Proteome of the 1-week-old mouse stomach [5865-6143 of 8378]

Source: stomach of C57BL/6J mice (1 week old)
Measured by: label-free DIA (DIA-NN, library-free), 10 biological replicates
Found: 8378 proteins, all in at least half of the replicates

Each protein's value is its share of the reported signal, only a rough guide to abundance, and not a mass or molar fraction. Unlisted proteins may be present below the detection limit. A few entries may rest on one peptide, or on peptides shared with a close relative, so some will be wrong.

Dhx38 (RNA helicase) [Q80X98]: 6.9 ppm; Mtss2 (Protein MTSS 2) [Q6P9S0]: 6.9 ppm; Pdcd2 (Programmed cell death protein 2) [P46718]: 6.9 ppm; Msrb2 (Methionine-R-sulfoxide reductase B2, mitochondrial) [Q78J03]: 6.9 ppm; Ccdc88a (Girdin) [Q5SNZ0]: 6.9 ppm; Ppil4 (Peptidyl-prolyl cis-trans isomerase-like 4) [Q9CXG3]: 6.9 ppm; Prr15l (Proline-rich protein 15-like protein) [Q8JZM2]: 6.9 ppm; Slc35a1 (CMP-sialic acid transporter) [Q61420]: 6.9 ppm, found in 7 of 10; Tmed8 (Protein TMED8) [Q3UHI4]: 6.9 ppm; Ltv1 (Protein LTV1 homolog) [Q6NSQ7]: 6.9 ppm; Saa1 (Serum amyloid A-1 protein) [P05366]: 6.9 ppm, found in 8 of 10; Adgre1 (Adhesion G protein-coupled receptor E1) [Q61549]: 6.9 ppm; Stat2 (Signal transducer and activator of transcription 2) [Q9WVL2]: 6.9 ppm; Cdk17 (Cyclin-dependent kinase 17) [Q8K0D0]: 6.9 ppm, found in 8 of 10; Kit (Mast/stem cell growth factor receptor Kit) [P05532]: 6.9 ppm; Ints14 (Integrator complex subunit 14) [Q8R3P6]: 6.9 ppm; Sos1 (Son of sevenless homolog 1) [Q62245]: 6.9 ppm; Mzt2 (Mitotic-spindle organizing protein 2) [Q9CQ25]: 6.9 ppm, found in 7 of 10; Igf2 (Insulin-like growth factor 2) [P09535]: 6.8 ppm; Gps2 (G protein pathway suppressor 2) [Q921N8]: 6.8 ppm, found in 9 of 10.
Tut4 (Terminal uridylyltransferase 4) [B2RX14]: 6.8 ppm; Crtc1 (CREB-regulated transcription coactivator 1) [Q68ED7]: 6.8 ppm; Zdhhc3 (Palmitoyltransferase ZDHHC3) [Q8R173]: 6.8 ppm, found in 6 of 10; Nop9 (Nucleolar protein 9) [Q8BMC4]: 6.8 ppm; Katnal1 (Katanin p60 ATPase-containing subunit A-like 1) [Q8K0T4]: 6.8 ppm; Synj1 (Synaptojanin-1) [Q8CHC4]: 6.8 ppm; Riok3 (Serine/threonine-protein kinase RIO3) [Q9DBU3]: 6.8 ppm, found in 8 of 10; Usp25 (Ubiquitin carboxyl-terminal hydrolase 25) [P57080]: 6.8 ppm; Sema4c (Semaphorin-4C) [Q64151]: 6.8 ppm; Caskin1 (Caskin-1) [Q6P9K8]: 6.8 ppm, found in 9 of 10; Pbx3 (Pre-B-cell leukemia transcription factor 3) [O35317]: 6.8 ppm; Prim1 (DNA primase small subunit) [P20664]: 6.8 ppm; Hells (Lymphocyte-specific helicase) [Q60848]: 6.8 ppm; Dnaaf5 (Dynein axonemal assembly factor 5) [B9EJR8]: 6.8 ppm; Terf2 (Telomeric repeat-binding factor 2) [O35144]: 6.8 ppm; Rmnd5a (E3 ubiquitin-protein ligase RMND5A) [Q80YQ8]: 6.8 ppm; Ifitm1 (Interferon-induced transmembrane protein 1) [Q9D103]: 6.8 ppm; Aftph (Aftiphilin) [Q80WT5]: 6.8 ppm; Ripk3 (Receptor-interacting serine/threonine-protein kinase 3) [Q9QZL0]: 6.8 ppm; Tbc1d23 (TBC1 domain family member 23) [Q8K0F1]: 6.8 ppm.
Cebpzos (Protein CEBPZOS) [Q8BTE5]: 6.8 ppm; Ncf2 (Neutrophil cytosol factor 2) [O70145]: 6.8 ppm, found in 9 of 10; Hpse (Heparanase) [Q6YGZ1]: 6.8 ppm, found in 9 of 10; Cip2a (Protein CIP2A) [Q8BWY9]: 6.8 ppm; Ern2 (Serine/threonine-protein kinase/endoribonuclease IRE2) [Q9Z2E3]: 6.8 ppm; Snap91 (Clathrin coat assembly protein AP180) [Q61548]: 6.8 ppm; Tox4 (TOX high mobility group box family member 4) [Q8BU11]: 6.8 ppm; Ube2f (NEDD8-conjugating enzyme UBE2F) [Q9CY34]: 6.7 ppm; Cmtm6 (CKLF-like MARVEL transmembrane domain-containing protein 6) [Q9CZ69]: 6.7 ppm, found in 9 of 10; Zfyve19 (Abscission/NoCut checkpoint regulator) [Q9DAZ9]: 6.7 ppm; Fmnl2 (Formin-like protein 2) [A2APV2]: 6.7 ppm, found in 9 of 10; Tmem167b (Protein kish-B) [Q80X45]: 6.7 ppm, found in 7 of 10; Klf5 (Krueppel-like factor 5) [Q9Z0Z7]: 6.7 ppm; Efr3a (Protein EFR3 homolog A) [Q8BG67]: 6.7 ppm; Dars2 (Aspartate--tRNA ligase, mitochondrial) [Q8BIP0]: 6.7 ppm; Kirrel1 (Kin of IRRE-like protein 1) [Q80W68]: 6.7 ppm; Vhl (von Hippel-Lindau disease tumor suppressor) [P40338]: 6.7 ppm; Mlst8 (Target of rapamycin complex subunit LST8) [Q9DCJ1]: 6.7 ppm; Slc35f6 (Solute carrier family 35 member F6) [Q8VE96]: 6.7 ppm; Ubr3 (E3 ubiquitin-protein ligase UBR3) [Q5U430]: 6.7 ppm.
Tmod2 (Tropomodulin-2) [Q9JKK7]: 6.7 ppm; Prss27 (Serine protease 27) [Q8BJR6]: 6.7 ppm; Gmeb2 (Glucocorticoid modulatory element-binding protein 2) [P58929]: 6.7 ppm; Rabep1 (Rab GTPase-binding effector protein 1) [O35551]: 6.7 ppm; Aldh3a1 (Aldehyde dehydrogenase, dimeric NADP-preferring) [P47739]: 6.7 ppm; Gfap (Glial fibrillary acidic protein) [P03995]: 6.7 ppm; Retreg2 (Reticulophagy regulator 2) [Q6NS82]: 6.7 ppm; Ppil2 (RING-type E3 ubiquitin-protein ligase PPIL2) [Q9D787]: 6.7 ppm; Afm (Afamin) [O89020]: 6.7 ppm; Pdpn (Podoplanin) [Q62011]: 6.7 ppm, found in 5 of 10; Dnmbp (Dynamin-binding protein) [Q6TXD4]: 6.7 ppm; Pom121 (Nuclear envelope pore membrane protein POM 121) [Q8K3Z9]: 6.7 ppm; Micall1 (MICAL-like protein 1) [Q8BGT6]: 6.7 ppm; Mtfp1 (Mitochondrial fission process protein 1) [Q9CRB8]: 6.7 ppm; Farp2 (FERM, ARHGEF and pleckstrin domain-containing protein 2) [Q91VS8]: 6.7 ppm; Nfkbib (NF-kappa-B inhibitor beta) [Q60778]: 6.7 ppm, found in 8 of 10; Znf532 (Zinc finger protein 532) [Q6NXK2]: 6.7 ppm; Nanp (N-acylneuraminate-9-phosphatase) [Q9CPT3]: 6.7 ppm; Calcoco1 (Calcium-binding and coiled-coil domain-containing protein 1) [Q8CGU1]: 6.6 ppm; Serpine2 (Glia-derived nexin) [Q07235]: 6.6 ppm.
Tspan18 (Tetraspanin-18) [Q80WR1]: 6.6 ppm, found in 9 of 10; Fam89b (Leucine repeat adapter protein 25) [Q9QUI1]: 6.6 ppm, found in 8 of 10; Tbxa2r (Thromboxane A2 receptor) [P30987]: 6.6 ppm; Med30 (Mediator of RNA polymerase II transcription subunit 30) [Q9CQI9]: 6.6 ppm; Grk6 (G protein-coupled receptor kinase 6) [O70293]: 6.6 ppm; Vps41 (Vacuolar protein sorting-associated protein 41 homolog) [Q5KU39]: 6.6 ppm; Slc18a2 (Synaptic vesicular amine transporter) [Q8BRU6]: 6.6 ppm; Sphk1 (Sphingosine kinase 1) [Q8CI15]: 6.6 ppm, found in 8 of 10; Sdc4 (Syndecan-4) [O35988]: 6.6 ppm; Egln1 (Egl nine homolog 1) [Q91YE3]: 6.6 ppm; Q9CYI0 (Protein Njmu-R1): 6.6 ppm; Rrp1b (Ribosomal RNA processing protein 1 homolog B) [Q91YK2]: 6.6 ppm; Mblac2 (Acyl-coenzyme A thioesterase MBLAC2) [Q8BL86]: 6.6 ppm, found in 8 of 10; Atp7a (Copper-transporting ATPase 1) [Q64430]: 6.6 ppm; Zmym4 (Zinc finger MYM-type protein 4) [A2A791]: 6.6 ppm, found in 9 of 10; Ndrg4 (Protein NDRG4) [Q8BTG7]: 6.6 ppm; Icam5 (Intercellular adhesion molecule 5) [Q60625]: 6.6 ppm, found in 9 of 10; Rflnb (Refilin-B) [Q5SVD0]: 6.6 ppm; Ccdc121rt1 (Coiled-coil domain-containing 121, retrogene 1) [E9Q6D3]: 6.6 ppm, found in 9 of 10; 2410002F23Rik (RIKEN cDNA 2410002F23 gene) [Q3TE80]: 6.6 ppm.
Ints2 (Integrator complex subunit 2) [Q80UK8]: 6.6 ppm; Pard3b (Partitioning defective 3 homolog B) [Q9CSB4]: 6.6 ppm; Bmp2k (BMP-2-inducible protein kinase) [Q91Z96]: 6.6 ppm; Eef1akmt2 (EEF1A lysine methyltransferase 2) [Q9D853]: 6.6 ppm, found in 9 of 10; Taf4 (TATA-box-binding protein-associated factor 4) [E9QAP7]: 6.6 ppm; Zfyve16 (Zinc finger FYVE domain-containing protein 16) [Q80U44]: 6.5 ppm; Dusp14 (Dual specificity protein phosphatase 14) [Q9JLY7]: 6.5 ppm; Speg (Striated muscle-specific serine/threonine-protein kinase) [Q62407]: 6.5 ppm; Ngfr (Tumor necrosis factor receptor superfamily member 16) [Q9Z0W1]: 6.5 ppm; Bcap29 (B-cell receptor-associated protein 29) [Q61334]: 6.5 ppm; Ift27 (Intraflagellar transport protein 27 homolog) [Q9D0P8]: 6.5 ppm, found in 8 of 10; Uvrag (UV radiation resistance-associated protein) [Q8K245]: 6.5 ppm; Vps13a (Intermembrane lipid transfer protein VPS13A) [Q5H8C4]: 6.5 ppm; Exosc3 (Exosome complex component RRP40) [Q7TQK4]: 6.5 ppm; Ythdc2 (3'-5' RNA helicase YTHDC2) [B2RR83]: 6.5 ppm; Zdhhc17 (Palmitoyltransferase ZDHHC17) [Q80TN5]: 6.5 ppm; Dohh (Deoxyhypusine hydroxylase) [Q99LN9]: 6.5 ppm; Abitram (Protein Abitram) [Q80ZQ9]: 6.5 ppm; Trmt1 (tRNA (guanine(26)-N(2))-dimethyltransferase) [Q3TX08]: 6.5 ppm; Tbck (TBC domain-containing protein kinase-like protein) [Q8BM85]: 6.5 ppm.
Znf865 (Zinc finger protein 865) [Q3U3I9]: 6.5 ppm; Psmb9 (Proteasome subunit beta type-9) [P28076]: 6.5 ppm, found in 7 of 10; Becn1 (Beclin-1) [O88597]: 6.5 ppm; Specc1 (Cytospin-B) [Q5SXY1]: 6.5 ppm, found in 9 of 10; Tp63 (Tumor protein 63) [O88898]: 6.5 ppm; Ppfibp2 (Liprin-beta-2) [O35711]: 6.5 ppm; Trav14d-1 (T cell receptor alpha variable 14D-1) [A0A075B6A1]: 6.5 ppm, found in 9 of 10; Pold3 (DNA polymerase delta subunit 3) [Q9EQ28]: 6.5 ppm; Macrod2 (ADP-ribose glycohydrolase MACROD2) [Q3UYG8]: 6.5 ppm, found in 8 of 10; Ubl3 (Ubiquitin-like protein 3) [Q9Z2M6]: 6.5 ppm; Dennd6a (Protein DENND6A) [Q8BH65]: 6.5 ppm; Spint2 (Kunitz-type protease inhibitor 2) [Q9WU03]: 6.5 ppm; Otulinl (Inactive ubiquitin thioesterase OTULINL) [Q3TVP5]: 6.5 ppm, found in 8 of 10; Bloc1s3 (Biogenesis of lysosome-related organelles complex 1 subunit 3) [Q5U5M8]: 6.5 ppm, found in 9 of 10; Ptges (Prostaglandin E synthase) [Q9JM51]: 6.4 ppm, found in 5 of 10; Nol7 (U3 small nucleolar RNA-associated protein NOL7) [Q9D7Z3]: 6.4 ppm; Rtn4ip1 (NAD(P)H oxidoreductase RTN4IP1, mitochondrial) [Q924D0]: 6.4 ppm; Upk3b (Uroplakin-3b) [Q80YF6]: 6.4 ppm; Casp1 (Caspase-1) [P29452]: 6.4 ppm; Ltbp3 (Latent-transforming growth factor beta-binding protein 3) [Q61810]: 6.4 ppm.
Usp48 (Ubiquitin carboxyl-terminal hydrolase 48) [Q3V0C5]: 6.4 ppm; Scg3 (Secretogranin-3) [P47867]: 6.4 ppm, found in 8 of 10; Rpl32-ps (Putative large ribosomal subunit protein eL32') [P17932]: 6.4 ppm; Cd276 (CD276 antigen) [Q8VE98]: 6.4 ppm; Sprr2d (Small proline-rich protein 2D) [O70555]: 6.4 ppm, found in 8 of 10; Limch1 (LIM and calponin homology domains-containing protein 1) [Q3UH68]: 6.4 ppm; Znf622 (Cytoplasmic 60S subunit biogenesis factor ZNF622) [Q91VY9]: 6.4 ppm; Wac (WW domain-containing adapter protein with coiled-coil) [Q924H7]: 6.4 ppm; Pde2a (cGMP-dependent 3',5'-cyclic phosphodiesterase) [Q922S4]: 6.4 ppm; Gcc2 (GRIP and coiled-coil domain-containing protein 2) [Q8CHG3]: 6.4 ppm; Gpalpp1 (GPALPP motifs-containing protein 1) [Q69ZC8]: 6.4 ppm; Nle1 (Notchless protein homolog 1) [Q8VEJ4]: 6.4 ppm; Bsdc1 (BSD domain-containing protein 1) [Q80Y55]: 6.4 ppm; Crisp1 (Cysteine-rich secretory protein 1) [Q03401]: 6.4 ppm, found in 8 of 10; Ecscr (Endothelial cell-specific chemotaxis regulator) [Q3TZW0]: 6.4 ppm, found in 5 of 10; Cdc42bpg (Serine/threonine-protein kinase MRCK gamma) [Q80UW5]: 6.4 ppm; Vps37b (Vacuolar protein sorting-associated protein 37B) [Q8R0J7]: 6.4 ppm; Filip1 (Filamin-A-interacting protein 1) [Q9CS72]: 6.4 ppm; Slc31a1 (High affinity copper uptake protein 1) [Q8K211]: 6.4 ppm; Ints12 (Integrator complex subunit 12) [Q9D168]: 6.4 ppm.
Cln6 (Ceroid-lipofuscinosis, neuronal 6) [Q3U466]: 6.4 ppm, found in 7 of 10; Sfr1 (Swi5-dependent recombination DNA repair protein 1 homolog) [Q8BP27]: 6.4 ppm; Mtpap (Poly(A) RNA polymerase, mitochondrial) [Q9D0D3]: 6.4 ppm; Sgf29 (SAGA-associated factor 29) [Q9DA08]: 6.4 ppm; Mpv17 (Mitochondrial inner membrane protein Mpv17) [P19258]: 6.4 ppm; Plk1 (Serine/threonine-protein kinase PLK1) [Q07832]: 6.4 ppm, found in 7 of 10; Nr2c2 (Nuclear receptor subfamily 2 group C member 2) [P49117]: 6.4 ppm; Slfn9 (Schlafen family member 9) [B1ARD6]: 6.4 ppm; Dhrs13 (Dehydrogenase/reductase SDR family member 13) [Q5SS80]: 6.4 ppm, found in 9 of 10; Nudt7 (Peroxisomal coenzyme A diphosphatase NUDT7) [Q99P30]: 6.3 ppm; Vangl1 (Vang-like protein 1) [Q80Z96]: 6.3 ppm; Wdr45 (WD repeat domain phosphoinositide-interacting protein 4) [Q91VM3]: 6.3 ppm; Heatr5a (HEAT repeat-containing protein 5A) [Q5PRF0]: 6.3 ppm; Pgs1 (CDP-diacylglycerol--glycerol-3-phosphate 3-phosphatidyltransferase, mitochondrial) [Q8BHF7]: 6.3 ppm; Bloc1s4 (Biogenesis of lysosome-related organelles complex 1 subunit 4) [Q8VED2]: 6.3 ppm; Sdk1 (Protein sidekick-1) [Q3UH53]: 6.3 ppm; Mrpl35 (Large ribosomal subunit protein bL35m) [Q9CQL6]: 6.3 ppm, found in 8 of 10; Baz1a (Bromodomain adjacent to zinc finger domain protein 1A) [O88379]: 6.3 ppm, found in 9 of 10; Crocc (Rootletin) [Q8CJ40]: 6.3 ppm; Cmc1 (COX assembly mitochondrial protein homolog) [Q9CPZ8]: 6.3 ppm.
Klhl42 (Kelch-like protein 42) [Q8BFQ9]: 6.3 ppm; Glt8d1 (Glycosyltransferase 8 domain-containing protein 1) [Q6NSU3]: 6.3 ppm; Ccnh (Cyclin-H) [Q61458]: 6.3 ppm; Cadps (Calcium-dependent secretion activator 1) [Q80TJ1]: 6.3 ppm; Syt5 (Synaptotagmin-5) [Q9R0N5]: 6.3 ppm; Mef2d (Myocyte-specific enhancer factor 2D) [Q63943]: 6.3 ppm; Sash1 (SAM and SH3 domain-containing protein 1) [P59808]: 6.3 ppm; Klf3 (Krueppel-like factor 3) [Q60980]: 6.3 ppm, found in 9 of 10; Vps50 (Syndetin) [Q8CI71]: 6.3 ppm; Mphosph10 (U3 small nucleolar ribonucleoprotein protein MPP10) [Q810V0]: 6.3 ppm; Q80X32 (UPF0461 protein C5orf24 homolog): 6.3 ppm, found in 9 of 10; Dnajc16 (DnaJ homolog subfamily C member 16) [Q80TN4]: 6.3 ppm; Stk10 (Serine/threonine-protein kinase 10) [O55098]: 6.3 ppm; Shank3 (SH3 and multiple ankyrin repeat domains protein 3) [Q4ACU6]: 6.3 ppm; Phyhd1 (Phytanoyl-CoA dioxygenase domain-containing protein 1) [Q9DB26]: 6.3 ppm; Wwox (WW domain-containing oxidoreductase) [Q91WL8]: 6.3 ppm; Mbnl3 (Muscleblind-like protein 3) [Q8R003]: 6.3 ppm, found in 5 of 10; Crabp1 (Cellular retinoic acid-binding protein 1) [P62965]: 6.3 ppm; Nubp2 (Cytosolic Fe-S cluster assembly factor NUBP2) [Q9R061]: 6.3 ppm; Eif4ebp1 (Eukaryotic translation initiation factor 4E-binding protein 1) [Q60876]: 6.3 ppm, found in 9 of 10.
Cetn1 (Centrin-1) [P41209]: 6.3 ppm, found in 7 of 10; Esrrg (Estrogen-related receptor gamma) [P62509]: 6.3 ppm; Tcp11l2 (T-complex protein 11-like protein 2) [Q8K1H7]: 6.3 ppm; Primpol (DNA-directed primase/polymerase protein) [Q6P1E7]: 6.3 ppm, found in 6 of 10; Sting1 (Stimulator of interferon genes protein) [Q3TBT3]: 6.2 ppm; Ears2 (Nondiscriminating glutamyl-tRNA synthetase EARS2, mitochondrial) [Q9CXJ1]: 6.2 ppm; Lrp1b (Low-density lipoprotein receptor-related protein 1B) [Q9JI18]: 6.2 ppm, found in 5 of 10; Prrc2b (Protein PRRC2B) [Q7TPM1]: 6.2 ppm; Nacad (NAC-alpha domain-containing protein 1) [Q5SWP3]: 6.2 ppm; Mtmr14 (Phosphatidylinositol-3,5-bisphosphate 3-phosphatase MTMR14) [Q8VEL2]: 6.2 ppm, found in 9 of 10; Naa40 (N-alpha-acetyltransferase 40) [Q8VE10]: 6.2 ppm; Eloa (Elongin-A) [Q8CB77]: 6.2 ppm; Chodl (Chondrolectin) [Q9CXM0]: 6.2 ppm, found in 9 of 10; Pcnt (Pericentrin) [P48725]: 6.2 ppm; Usp34 (Ubiquitin carboxyl-terminal hydrolase 34) [Q6ZQ93]: 6.2 ppm; Pag1 (Phosphoprotein associated with glycosphingolipid-enriched microdomains 1) [Q3U1F9]: 6.2 ppm; Fars2 (Phenylalanine--tRNA ligase, mitochondrial) [Q99M01]: 6.2 ppm; Igtp (Immunity-related GTPase family M protein 3) [Q9DCE9]: 6.2 ppm; Cdc34 (Ubiquitin-conjugating enzyme E2 R1) [Q8CFI2]: 6.2 ppm; Zzef1 (Zinc finger ZZ-type and EF-hand domain-containing protein 1) [Q5SSH7]: 6.2 ppm.
Xkr5 (XK-related protein 5) [Q5GH66]: 6.2 ppm; Polr3k (DNA-directed RNA polymerase III subunit RPC10) [Q9CQZ7]: 6.2 ppm, found in 7 of 10; Mboat1 (Membrane-bound glycerophospholipid O-acyltransferase 1) [Q8BH98]: 6.2 ppm, found in 8 of 10; Cacnb1 (Voltage-dependent L-type calcium channel subunit beta-1) [Q8R3Z5]: 6.2 ppm; P01734 (T-cell receptor beta chain V region 3H.25): 6.2 ppm; Rmnd1 (Required for meiotic nuclear division protein 1 homolog) [Q8CI78]: 6.2 ppm; Ly6g6e (Lymphocyte antigen 6G6e) [Q8K1T6]: 6.2 ppm, found in 5 of 10; Sap30 (Histone deacetylase complex subunit SAP30) [O88574]: 6.2 ppm; Hdac4 (Histone deacetylase 4) [Q6NZM9]: 6.2 ppm; Pank2 (Pantothenate kinase 2, mitochondrial) [Q7M753]: 6.2 ppm; Arhgef40 (Rho guanine nucleotide exchange factor 40) [Q3UPH7]: 6.2 ppm; Mtmr1 (Phosphatidylinositol-3-phosphate phosphatase MTMR1) [Q9Z2C4]: 6.2 ppm; Phykpl (5-phosphohydroxy-L-lysine phospho-lyase) [Q8R1K4]: 6.2 ppm; Fhit (Bis(5'-adenosyl)-triphosphatase) [O89106]: 6.2 ppm; Cdkal1 (Threonylcarbamoyladenosine tRNA methylthiotransferase) [Q91WE6]: 6.1 ppm; Kidins220 (Kinase D-interacting substrate 220) [E9Q9B7]: 6.1 ppm; Sike1 (Suppressor of IKBKE 1) [Q9CPR7]: 6.1 ppm; Cyp2c68 (Cytochrome P450, family 2, subfamily c, polypeptide 68) [K7N6C2]: 6.1 ppm, found in 7 of 10; Ap3m2 (AP-3 complex subunit mu-2) [Q8R2R9]: 6.1 ppm, found in 9 of 10; Armc6 (Armadillo repeat-containing protein 6) [Q8BNU0]: 6.1 ppm.
Rpp40 (Ribonuclease P protein subunit p40) [Q8R1F9]: 6.1 ppm; Gcnt3 (Beta-1,3-galactosyl-O-glycosyl-glycoprotein beta-1,6-N-acetylglucosaminyltransferase 3) [Q5JCT0]: 6.1 ppm; Ddx20 (Probable ATP-dependent RNA helicase DDX20) [Q9JJY4]: 6.1 ppm; Bcl7a (B-cell CLL/lymphoma 7 protein family member A) [Q9CXE2]: 6.1 ppm, found in 8 of 10; Q80WR5 (UPF0688 protein C1orf174 homolog): 6.1 ppm; Dhx32 (Putative pre-mRNA-splicing factor ATP-dependent RNA helicase DHX32) [Q8BZS9]: 6.1 ppm; Eps8 (Epidermal growth factor receptor kinase substrate 8) [Q08509]: 6.1 ppm; Mtmr12 (Myotubularin-related protein 12) [Q80TA6]: 6.1 ppm; Braf (Serine/threonine-protein kinase B-raf) [P28028]: 6.1 ppm; Smad3 (Mothers against decapentaplegic homolog 3) [Q8BUN5]: 6.1 ppm, found in 7 of 10; Dmap1 (DNA methyltransferase 1-associated protein 1) [Q9JI44]: 6.1 ppm; Cd68 (Macrosialin) [P31996]: 6.1 ppm, found in 8 of 10; Amph (Amphiphysin) [Q7TQF7]: 6.1 ppm; Sec16b (Protein transport protein Sec16B) [Q91XT4]: 6.1 ppm; Bptf (Bromodomain PHD finger transcription factor) [A2A654]: 6.1 ppm; Hectd4 (HECT domain E3 ubiquitin protein ligase 4) [E9Q2E4]: 6.1 ppm; Mdk (Midkine) [P12025]: 6.1 ppm; Cyp4f14 (Leukotriene-B4 omega-hydroxylase 3) [Q9EP75]: 6.1 ppm; Brd2 (Bromodomain-containing protein 2) [Q7JJ13]: 6.1 ppm; Parp4 (Protein mono-ADP-ribosyltransferase PARP4) [E9PYK3]: 6.1 ppm.
Casz1 (Zinc finger protein castor homolog 1) [Q9CWL2]: 6.1 ppm; Hhatl (Protein-cysteine N-palmitoyltransferase HHAT-like protein) [Q9D1G3]: 6.1 ppm, found in 9 of 10; Pde4d (3',5'-cyclic-AMP phosphodiesterase 4D) [Q01063]: 6.1 ppm; Rbsn (Rabenosyn-5) [Q80Y56]: 6.1 ppm; Mpzl1 (Myelin protein zero-like protein 1) [Q3TEW6]: 6.1 ppm, found in 9 of 10; Pitpnc1 (Cytoplasmic phosphatidylinositol transfer protein 1) [Q8K4R4]: 6.1 ppm; Galnt3 (Polypeptide N-acetylgalactosaminyltransferase 3) [P70419]: 6.1 ppm; Fam210b (Protein FAM210B, mitochondrial) [Q9D8B6]: 6.1 ppm; Pnpla6 (Patatin-like phospholipase domain-containing protein 6) [Q3TRM4]: 6.1 ppm; Cnnm4 (Metal transporter CNNM4) [Q69ZF7]: 6.1 ppm; Uprt (Uracil phosphoribosyltransferase homolog) [B1AVZ0]: 6.1 ppm; Gan (Gigaxonin) [Q8CA72]: 6.1 ppm; Slc6a19 (Sodium-dependent neutral amino acid transporter B(0)AT1) [Q9D687]: 6.1 ppm, found in 6 of 10; Ube3b (Ubiquitin-protein ligase E3B) [Q9ES34]: 6.1 ppm, found in 9 of 10; Wars2 (Tryptophan--tRNA ligase, mitochondrial) [Q9CYK1]: 6.1 ppm; Stx16 (Syntaxin-16) [Q8BVI5]: 6.1 ppm; Atg12 (Ubiquitin-like protein ATG12) [Q9CQY1]: 6 ppm, found in 9 of 10; Tex2 (Testis-expressed protein 2) [Q6ZPJ0]: 6 ppm; Rps19bp1 (Active regulator of SIRT1) [Q8C6B9]: 6 ppm.